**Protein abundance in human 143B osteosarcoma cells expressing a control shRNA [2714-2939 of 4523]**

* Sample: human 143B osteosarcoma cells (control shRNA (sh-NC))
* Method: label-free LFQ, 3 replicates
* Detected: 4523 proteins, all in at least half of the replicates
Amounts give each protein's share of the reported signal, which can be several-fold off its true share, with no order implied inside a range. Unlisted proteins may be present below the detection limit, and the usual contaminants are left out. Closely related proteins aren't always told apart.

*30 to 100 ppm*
gene	protein
AAAS	Aladin
ABCF3	ATP-binding cassette sub-family F member 3
ACOX1	Peroxisomal acyl-coenzyme A oxidase 1
ACSS2	Acetyl-coenzyme A synthetase, cytoplasmic
ADAM9	Disintegrin and metalloproteinase domain-containing protein 9
ADPGK	ADP-dependent glucokinase
AKAP8	A-kinase anchor protein 8
ALG5	Dolichyl-phosphate beta-glucosyltransferase
ALMS1	Centrosome-associated protein ALMS1
AMPH	Amphiphysin
ANAPC2	Anaphase-promoting complex subunit 2
ANAPC7	Anaphase-promoting complex subunit 7
ANK3	Ankyrin-3
ANKMY2	Ankyrin repeat and MYND domain-containing protein 2
APOOL	MICOS complex subunit MIC27
ARL1	ADP-ribosylation factor-like protein 1
ASCC3	Activating signal cointegrator 1 complex subunit 3
ATE1	Arginyl-tRNA--protein transferase 1
ATG7	Ubiquitin-like modifier-activating enzyme ATG7
ATP1B1	Sodium/potassium-transporting ATPase subunit beta-1
ATRX	Transcriptional regulator ATRX
ATXN2	Ataxin-2
AURKA	Aurora kinase A
BABAM1	BRISC and BRCA1-A complex member 1
BTAF1	TATA-binding protein-associated factor 172
BUB1B	Mitotic checkpoint serine/threonine-protein kinase BUB1 beta
C17orf75	Protein Njmu-R1
C5orf22	UPF0489 protein C5orf22
C9orf40	Uncharacterized protein C9orf40
CACTIN	Splicing factor Cactin
CCDC25	Coiled-coil domain-containing protein 25
CCS	Copper chaperone for superoxide dismutase
CD276	CD276 antigen
CDC73	Parafibromin
CDIPT	CDP-diacylglycerol--inositol 3-phosphatidyltransferase
CDK9	Cyclin-dependent kinase 9
CHAF1A	Chromatin assembly factor 1 subunit A
CHMP2A	Charged multivesicular body protein 2a
CKS1B	Cyclin-dependent kinases regulatory subunit 1
CLIP1	CAP-Gly domain-containing linker protein 1
COA4	Cytochrome c oxidase assembly factor 4 homolog, mitochondrial
COQ9	Ubiquinone biosynthesis protein COQ9, mitochondrial
CRELD2	Protein disulfide isomerase CRELD2
CRYZL1	Quinone oxidoreductase-like protein 1
DDRGK1	DDRGK domain-containing protein 1
DDX28	Probable ATP-dependent RNA helicase DDX28
DDX54	ATP-dependent RNA helicase DDX54
DHCR24	Delta(24)-sterol reductase
DIS3L	DIS3-like exonuclease 1
DLG1	Disks large homolog 1
DOCK10	Dedicator of cytokinesis protein 10
ECHDC1	Ethylmalonyl-CoA decarboxylase
EML3	Echinoderm microtubule-associated protein-like 3
ENOSF1	Mitochondrial enolase superfamily member 1
EPS15	Epidermal growth factor receptor substrate 15
EPS15L1	Epidermal growth factor receptor substrate 15-like 1
ERAL1	GTPase Era, mitochondrial
FANCI	Fanconi anemia group I protein
FNDC3B	Fibronectin type III domain-containing protein 3B
FUT8	Alpha-(1,6)-fucosyltransferase
GABARAPL2	Gamma-aminobutyric acid receptor-associated protein-like 2
GATAD2B	Transcriptional repressor p66-beta
GATC	Glutamyl-tRNA(Gln) amidotransferase subunit C, mitochondrial
GIGYF2	GRB10-interacting GYF protein 2
GLMN	Glomulin
GNA13	Guanine nucleotide-binding protein subunit alpha-13
GOLGA5	Golgin subfamily A member 5
GOLM1	Golgi membrane protein 1
GOLPH3	Golgi phosphoprotein 3
GPATCH8	G patch domain-containing protein 8
GPD1L	Glycerol-3-phosphate dehydrogenase 1-like protein
GPN1	GPN-loop GTPase 1
GTF2E1	General transcription factor IIE subunit 1
GTF3C4	General transcription factor 3C polypeptide 4
GUF1	Translation factor GUF1, mitochondrial
HAUS4	HAUS augmin-like complex subunit 4
HDGFL2	Hepatoma-derived growth factor-related protein 2
HELLS	Lymphoid-specific helicase
HLA-C	HLA class I histocompatibility antigen, C alpha chain
HNRNPLL	Heterogeneous nuclear ribonucleoprotein L-like
HOMER1	Homer protein homolog 1
HSD17B8	(3R)-3-hydroxyacyl-CoA dehydrogenase
HTRA2	Serine protease HTRA2, mitochondrial
IMP4	U3 small nucleolar ribonucleoprotein protein IMP4
IMPDH1	Inosine-5'-monophosphate dehydrogenase 1
INTS6	Integrator complex subunit 6
INTS9	Integrator complex subunit 9
IPO8	Importin-8
IRF2BP1	Interferon regulatory factor 2-binding protein 1
ISOC2	Isochorismatase domain-containing protein 2
ISY1	Pre-mRNA-splicing factor ISY1 homolog
ITCH	E3 ubiquitin-protein ligase Itchy homolog
ITM2C	Integral membrane protein 2C
KDM1A	Lysine-specific histone demethylase 1A
KGD4	Alpha-ketoglutarate dehydrogenase component 4
LIMS1	LIM and senescent cell antigen-like-containing domain protein 1
LNPEP	Leucyl-cystinyl aminopeptidase
LOXL2	Lysyl oxidase homolog 2
LRRC20	Leucine-rich repeat-containing protein 20
LRWD1	Leucine-rich repeat and WD repeat-containing protein 1
LTV1	Protein LTV1 homolog
MANEAL	Glycoprotein endo-alpha-1,2-mannosidase-like protein
MCCC1	Methylcrotonoyl-CoA carboxylase subunit alpha, mitochondrial
ME1	NADP-dependent malic enzyme
MED1	Mediator of RNA polymerase II transcription subunit 1
MMP14	Matrix metalloproteinase-14
MORC3	MORC family CW-type zinc finger protein 3
MPG	DNA-3-methyladenine glycosylase
MRPL15	Large ribosomal subunit protein uL15m
MRPL16	Large ribosomal subunit protein uL16m
MRPS10	Small ribosomal subunit protein uS10m
MTA1	Metastasis-associated protein MTA1
MTCL1	Microtubule cross-linking factor 1
MTIF2	Translation initiation factor IF-2, mitochondrial
MYD88	Myeloid differentiation primary response protein MyD88
NAA30	N-alpha-acetyltransferase 30
NCDN	Neurochondrin
NDUFA6	NADH dehydrogenase [ubiquinone] 1 alpha subcomplex subunit 6
NELFE	Negative elongation factor E
NIT1	Deaminated glutathione amidase
NMNAT1	Nicotinamide/nicotinic acid mononucleotide adenylyltransferase 1
NOC4L	Nucleolar complex protein 4 homolog
NOM1	Nucleolar MIF4G domain-containing protein 1
NOP9	Nucleolar protein 9
NR2C2	Nuclear receptor subfamily 2 group C member 2
NT5C3A	Cytosolic 5'-nucleotidase 3A
ORC2	Origin recognition complex subunit 2
ORC3	Origin recognition complex subunit 3
OSBPL10	Oxysterol-binding protein-related protein 10
OSGEPL1	tRNA N6-adenosine threonylcarbamoyltransferase, mitochondrial
OTULIN	Ubiquitin thioesterase otulin
PALD1	Paladin
PAPSS2	Bifunctional 3'-phosphoadenosine 5'-phosphosulfate synthase 2
PEX14	Peroxisomal membrane protein PEX14
PGM3	Phosphoacetylglucosamine mutase
PHF14	PHD finger protein 14
PHLDA1	Pleckstrin homology-like domain family A member 1
PIP4K2B	Phosphatidylinositol 5-phosphate 4-kinase type-2 beta
PIPSL	Putative PIP5K1A and PSMD4-like protein
PMF1	Polyamine-modulated factor 1
POLA2	DNA polymerase alpha subunit B
POLD1	DNA polymerase delta catalytic subunit
POLD2	DNA polymerase delta subunit 2
POLDIP2	Polymerase delta-interacting protein 2
PPFIA1	Liprin-alpha-1
PPIE	Peptidyl-prolyl cis-trans isomerase E
PPIG	Peptidyl-prolyl cis-trans isomerase G
PPM1B	Protein phosphatase 1B
PPP1R8	Nuclear inhibitor of protein phosphatase 1
PPP2R5C	Serine/threonine-protein phosphatase 2A 56 kDa regulatory subunit gamma isoform
PRCP	Lysosomal Pro-X carboxypeptidase
PREB	Guanine nucleotide-exchange factor SEC12
PRKD2	Serine/threonine-protein kinase D2
PRRC2A	Protein PRRC2A
PTGR1	Prostaglandin reductase 1
PTK7	Inactive tyrosine-protein kinase 7
PTP4A2	Protein tyrosine phosphatase type IVA 2
PTPN14	Tyrosine-protein phosphatase non-receptor type 14
PTRHD1	Putative peptidyl-tRNA hydrolase PTRHD1
PXDN	Peroxidasin homolog
RAB8B	Ras-related protein Rab-8B
RAI1	Retinoic acid-induced protein 1
RANBP3	Ran-binding protein 3
RAVER1	Ribonucleoprotein PTB-binding 1
RCOR1	REST corepressor 1
RFT1	Man(5)GlcNAc(2)-PP-dolichol translocation protein RFT1
RIMOC1	RAB7A-interacting MON1-CCZ1 complex subunit 1
RIOK2	Serine/threonine-protein kinase RIO2
RMDN2	Regulator of microtubule dynamics protein 2
RNASEH2A	Ribonuclease H2 subunit A
ROCK2	Rho-associated protein kinase 2
RPIA	Ribose-5-phosphate isomerase
RPL7L1	Ribosomal protein uL30-like
RSBN1L	Lysine-specific demethylase RSBN1L
RSF1	Remodeling and spacing factor 1
RTCA	RNA 3'-terminal phosphate cyclase
SCAF11	Protein SCAF11
SCAMP2	Secretory carrier-associated membrane protein 2
SDSL	Serine dehydratase-like
SEC24B	Protein transport protein Sec24B
SEC24D	Protein transport protein Sec24D
SEL1L	Protein sel-1 homolog 1
SGPL1	Sphingosine-1-phosphate lyase 1
SH3GLB2	Endophilin-B2
SHCBP1	SHC SH2 domain-binding protein 1
SHMT1	Serine hydroxymethyltransferase, cytosolic
SIRT3	NAD-dependent protein deacetylase sirtuin-3, mitochondrial
SKIC3	Superkiller complex protein 3
SLC25A15	Mitochondrial ornithine transporter 1
SLC25A4	ADP/ATP translocase 1
SLC29A1	Equilibrative nucleoside transporter 1
SLMAP	Sarcolemmal membrane-associated protein
SMAD2	Mothers against decapentaplegic homolog 2
SMARCB1	SWI/SNF-related matrix-associated actin-dependent regulator of chromatin subfamily B member 1
SNX27	Sorting nexin-27
SNX8	Sorting nexin-8
SORT1	Sortilin
SPARC	SPARC
SPATS2	Spermatogenesis-associated serine-rich protein 2
SPIN1	Spindlin-1
SPTLC2	Serine palmitoyltransferase 2
SQOR	Sulfide:quinone oxidoreductase, mitochondrial
SSU72	RNA polymerase II subunit A C-terminal domain phosphatase SSU72
STAMBP	STAM-binding protein
STAU2	Double-stranded RNA-binding protein Staufen homolog 2
STIM1	Stromal interaction molecule 1
TARBP2	RISC-loading complex subunit TARBP2
TAX1BP3	Tax1-binding protein 3
TBC1D5	TBC1 domain family member 5
TFB2M	Dimethyladenosine transferase 2, mitochondrial
TGOLN2	Trans-Golgi network integral membrane protein 2
TIMM10B	Mitochondrial import inner membrane translocase subunit Tim10 B
TNKS1BP1	182 kDa tankyrase-1-binding protein
TRIP11	Thyroid receptor-interacting protein 11
TTI2	TELO2-interacting protein 2
UBE2S	Ubiquitin-conjugating enzyme E2 S
UBE4A	Ubiquitin conjugation factor E4 A
UFL1	E3 UFM1-protein ligase 1
UFSP2	Ufm1-specific protease 2
USP4	Ubiquitin carboxyl-terminal hydrolase 4
VTI1B	Vesicle transport through interaction with t-SNAREs homolog 1B
WDR74	WD repeat-containing protein 74
XYLB	Xylulose kinase
ZFP91	E3 ubiquitin-protein ligase ZFP91
ZMYM4	Zinc finger MYM-type protein 4
ZNHIT6	Box C/D snoRNA protein 1